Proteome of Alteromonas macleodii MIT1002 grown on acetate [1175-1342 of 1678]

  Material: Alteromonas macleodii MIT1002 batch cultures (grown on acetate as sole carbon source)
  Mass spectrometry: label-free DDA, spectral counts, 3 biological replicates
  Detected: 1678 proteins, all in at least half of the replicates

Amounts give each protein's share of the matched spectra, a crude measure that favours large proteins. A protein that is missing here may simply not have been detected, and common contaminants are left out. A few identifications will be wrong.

serine hydroxymethyltransferase (VTP50535.1): 110 ppm; Glycosyl hydrolases family 16 (VTP56178.1): 110 ppm; Predicted amidohydrolase (VTP52170.1): 110 ppm; vitamin B12 transport system substrate-binding protein (VTP54811.1): 110 ppm; diguanylate cyclase/phosphodiesterase with GAF sensor (VTP50065.1): 110 ppm; 6-phosphofructokinase (VTP52592.1): 110 ppm; DNA translocase FtsK (VTP52956.1): 110 ppm; lipoprotein-releasing system permease protein (VTP52020.1): 110 ppm; phosphoribosyl-ATP pyrophosphatase /phosphoribosyl-AMP cyclohydrolase (VTP53845.1): 110 ppm; Protein of unknown function (DUF1566) (VTP50912.1): 110 ppm; bacterial peptide chain release factor 2 (bRF-2) (VTP51183.1): 110 ppm; uracil phosphoribosyltransferase (VTP54326.1): 110 ppm, detected in 2 of 3; ribosomal large subunit pseudouridine synthase C (VTP52072.1): 110 ppm; DNA polymerase-3 subunit gamma/tau (VTP53875.1): 110 ppm; hypothetical protein MIT1002_02123 (VTP52854.1): 110 ppm; hypothetical chaperone protein (VTP50168.1): 110 ppm; hypothetical protein MIT1002_03876 (VTP56258.1): 110 ppm, detected in 2 of 3; DNA topoisomerase IV subunit B (VTP50654.1): 110 ppm; Fis family (VTP54632.1): 110 ppm.
chromosomal replication initiator protein (VTP49998.1): 110 ppm; bacterial peptide chain release factor 3 (bRF-3) (VTP51160.1): 100 ppm, detected in 2 of 3; cobalt-zinc-cadmium resistance protein CzcA (VTP50288.1): 100 ppm; Signal transduction histidine kinase (VTP50748.1): 100 ppm; histidine ammonia-lyase (VTP50882.1): 100 ppm; DUF1343 family (VTP50524.1): 100 ppm; Cu/Ag efflux pump CusA (VTP53197.1): 100 ppm; Protein of unknown function (DUF3108) (VTP53037.1): 100 ppm; Glutaredoxin (VTP50331.1): 100 ppm; hypothetical protein MIT1002_01895 (VTP52400.1): 100 ppm; outer membrane lipoprotein LolB (VTP51654.1): 100 ppm; Acetyltransferase (isoleucine patch superfamily) (VTP54231.1): 100 ppm; NAD+ kinase (VTP51538.1): 100 ppm; lipid-A-disaccharide kinase (VTP52466.1): 100 ppm; 2-methylaconitate cis-trans isomerase (VTP54792.1): 100 ppm; hypothetical protein MIT1002_03514 (VTP55534.1): 100 ppm; Glycosyl transferase family 2 (VTP51877.1): 100 ppm; S1/P1 Nuclease (VTP50157.1): 100 ppm; VTP53992.1: 100 ppm.
LysR family (VTP50858.1): 100 ppm; putative ABC transport system ATP-binding protein (VTP56146.1): 100 ppm; Predicted dehydrogenase (VTP50354.1): 100 ppm; gamma subunit (VTP51105.1): 100 ppm; diguanylate cyclase/phosphodiesterase (VTP51167.1): 100 ppm; type II secretion system protein B (VTP50920.1): 99 ppm; oligoribonuclease (VTP50481.1): 99 ppm; NhaC family (VTP50521.1): 99 ppm; pyrroloquinoline-quinone synthase (VTP55090.1): 99 ppm; Glucose/arabinose dehydrogenase (VTP50508.1): 99 ppm; SSS family (VTP51240.1): 99 ppm; exonuclease SbcC (VTP50875.1): 99 ppm; Signal transduction histidine kinase (VTP50298.1): 99 ppm; Trypsin-like peptidase domain-containing protein (VTP54219.1): 99 ppm; Sugar phosphate isomerase/epimerase (VTP50352.1): 98 ppm; hypothetical protein MIT1002_02385 (VTP53363.1): 98 ppm; L-lactate dehydrogenase (cytochrome) (VTP55175.1): 98 ppm; glyceraldehyde-3-phosphate dehydrogenase (NAD+) (VTP53395.1): 98 ppm; thiosulfate/3-mercaptopyruvate sulfurtransferase (VTP52900.1): 98 ppm.
tRNA pseudouridine13 synthase (VTP50608.1): 98 ppm; N'-diacetylbacillosaminyl-diphospho-undecaprenol 4-alpha-N-acetylgalactosaminyltransferase (VTP51870.1): 97 ppm; Response regulator receiver domain-containing protein (VTP51662.1): 97 ppm; N-acetylneuraminate synthase (VTP51047.1): 97 ppm; hypothetical protein MIT1002_04129 (VTP56762.1): 96 ppm; tRNA (cmo5U34)-methyltransferase (VTP53045.1): 96 ppm; adenine phosphoribosyltransferase (VTP53877.1): 95 ppm, detected in 2 of 3; peroxiredoxin Q/BCP (VTP53014.1): 95 ppm, detected in 2 of 3; peptide deformylase (VTP50017.1): 94 ppm; 23S rRNA m(2)G-2445 methyltransferase (VTP52680.1): 94 ppm; Fis family (VTP51326.1): 94 ppm; Acetoin utilization deacetylase AcuC (VTP50129.1): 94 ppm; hypothetical protein MIT1002_03308 (VTP55131.1): 93 ppm; Nucleotide-binding universal stress protein (VTP50856.1): 92 ppm, detected in 2 of 3; hypothetical protein MIT1002_03795 (VTP56096.1): 92 ppm; PAS domain S-box-containing protein (VTP50833.1): 92 ppm; voltage-gated sodium channel (VTP50647.1): 92 ppm; multidrug efflux pump (VTP50707.1): 92 ppm; cobalt-zinc-cadmium efflux system protein (VTP50289.1): 92 ppm.
tRNA pseudouridine38-40 synthase (VTP53638.1): 92 ppm; Na+/H+-dicarboxylate symporter (VTP52026.1): 92 ppm; diguanylate cyclase (GGDEF) domain-containing protein (VTP51977.1): 91 ppm; MSHA pilin protein MshB (VTP50204.1): 91 ppm; diguanylate cyclase/phosphodiesterase (VTP54316.1): 91 ppm; 4-hydroxyphenylpyruvate dioxygenase (VTP51736.1): 91 ppm; cold-shock DNA-binding protein family (VTP52276.1): 91 ppm; AZL_007920/MXAN_0976 family protein (VTP50902.1): 91 ppm; Lipid-binding SYLF domain-containing protein (VTP53823.1): 91 ppm; Cu2+-exporting ATPase (VTP52876.1): 90 ppm; Outer membrane receptor proteins (VTP54314.1): 90 ppm; heme exporter protein C (VTP50938.1): 90 ppm; PAAT family (VTP50532.1): 90 ppm; M28 family (VTP54501.1): 90 ppm; hypothetical protein MIT1002_00060 (VTP50053.1): 90 ppm; iron complex outermembrane recepter protein (VTP56212.1): 90 ppm; Acyl-coenzyme A thioesterase PaaI (VTP50484.1): 90 ppm; RDD family protein (VTP52332.1): 90 ppm; maltose/moltooligosaccharide transporter (VTP52532.1): 90 ppm.
GlpG protein (VTP50059.1): 90 ppm; Protein of unknown function (DUF2489) (VTP50006.1): 90 ppm; type I restriction enzyme M protein (VTP54943.1): 90 ppm; NSS family (VTP55357.1): 90 ppm; cell division protein FtsX (VTP55869.1): 90 ppm; chemotaxis protein CheX (VTP56106.1): 90 ppm; oligosaccharide 4-alpha-D-glucosyltransferase (VTP56448.1): 90 ppm; hypothetical protein MIT1002_04201 (VTP58108.1): 90 ppm; unsaturated rhamnogalacturonyl hydrolase (VTP55129.1): 89 ppm; hypothetical protein MIT1002_01325 (VTP51324.1): 89 ppm; MoxR-like ATPase (VTP53067.1): 88 ppm; Carbonic anhydrase or acetyltransferase (VTP52646.1): 88 ppm; alpha subunit (VTP52254.1): 88 ppm; aminomethyltransferase (VTP54486.1): 88 ppm; leucine dehydrogenase (VTP51122.1): 88 ppm; His Kinase A (phospho-acceptor) domain-containing protein (VTP55760.1): 88 ppm; cell division protein FtsQ (VTP54581.1): 88 ppm; alanine racemase (VTP50526.1): 88 ppm; UPF0042 nucleotide-binding protein (VTP50802.1): 88 ppm.
hypothetical protein MIT1002_02391 (VTP53375.1): 88 ppm; dedicated sortase system histidine kinase (VTP55913.1): 88 ppm; hypothetical protein MIT1002_00929 (VTP50905.1): 88 ppm; diaminopimelate epimerase (VTP50150.1): 88 ppm; SsrA-binding protein (VTP52226.1): 88 ppm; glutamate-ammonia-ligase adenylyltransferase (VTP54297.1): 88 ppm; TonB-dependent Receptor Plug Domain (VTP52146.1): 88 ppm; CDP-glycerol glycerophosphotransferase (VTP50028.1): 87 ppm; VTP51118.1: 87 ppm; (p)ppGpp synthetase I (VTP50772.1): 87 ppm; anthranilate phosphoribosyltransferase (VTP51504.1): 86 ppm; hypothetical protein MIT1002_02370 (VTP53333.1): 86 ppm; 6-diaminopimelate ligase (VTP54596.1): 86 ppm; arabinose-5-phosphate isomerase (VTP50810.1): 86 ppm; Glycogen recognition site of AMP-activated protein kinase (VTP53163.1): 86 ppm; hypothetical protein MIT1002_00509 (VTP50492.1): 86 ppm; tRNA (guanine-N(7)-)-methyltransferase (VTP50228.1): 85 ppm, detected in 2 of 3; cytidylate kinase (VTP52976.1): 84 ppm; high frequency lysogenization protein (VTP52268.1): 84 ppm.
flagellar biosynthesis protein FlhG (VTP51076.1): 84 ppm; CRP/FNR family transcriptional regulator (VTP52882.1): 84 ppm; UDP-N-acetylmuramate--L-alanine ligase (VTP54585.1): 84 ppm; Thiol:disulfide interchange protein DsbC (VTP50765.1): 84 ppm; protein of unknown function (DUF349) (VTP53371.1): 84 ppm, detected in 2 of 3; tRNA (5-methylaminomethyl-2-thiouridylate)-methyltransferase (VTP52270.1): 84 ppm, detected in 2 of 3; Type II secretory pathway ATPase GspE/PulE or T4P pilus assembly pathway ATPase PilB (VTP50367.1): 84 ppm, detected in 2 of 3; G3E family (VTP53673.1): 83 ppm, detected in 2 of 3; ribosomal large subunit pseudouridine synthase D (VTP53915.1): 82 ppm, detected in 2 of 3; Glycosyltransferase involved in cell wall bisynthesis (VTP51875.1): 81 ppm; VTP50977.1: 81 ppm, detected in 2 of 3; protein SCO1/2 (VTP56558.1): 81 ppm; hypothetical protein MIT1002_00775 (VTP50753.1): 81 ppm; hypothetical protein MIT1002_03707 (VTP55923.1): 80 ppm; cation diffusion facilitator family transporter (VTP53763.1): 80 ppm; ribosome-associated protein (VTP52318.1): 79 ppm; hypothetical protein MIT1002_01813 (VTP52240.1): 79 ppm; SNARE-associated domain (VTP50606.1): 79 ppm; Regulator of nitric oxide reductase transcription (VTP55155.1): 79 ppm.
Uncharacterized protein YjbI (VTP51164.1): 79 ppm, detected in 2 of 3; dihydroneopterin aldolase (VTP50719.1): 79 ppm; Protein of unknown function (DUF2726) (VTP54805.1): 79 ppm; NhaD family (VTP54829.1): 79 ppm; Glycosyltransferase involved in cell wall bisynthesis (VTP54241.1): 79 ppm; hypothetical protein MIT1002_02562 (VTP53693.1): 79 ppm; cysteine desulfurase IscS (VTP54141.1): 78 ppm; Uncharacterized membrane protein (VTP51766.1): 78 ppm; phosphate transport system permease protein (VTP50851.1): 78 ppm; TIGR03899 family protein (VTP55259.1): 78 ppm; contains CSS-motif sensor and EAL domain (VTP52016.1): 77 ppm; Predicted PurR-regulated permease PerM (VTP51486.1): 77 ppm; aminodeoxychorismate lyase apoprotein (VTP52094.1): 77 ppm; protein of unknown function (DUF326) (VTP58051.1): 77 ppm; HD-like signal output (HDOD) domain (VTP51942.1): 77 ppm; diguanylate cyclase (GGDEF) domain-containing protein (VTP50963.1): 77 ppm.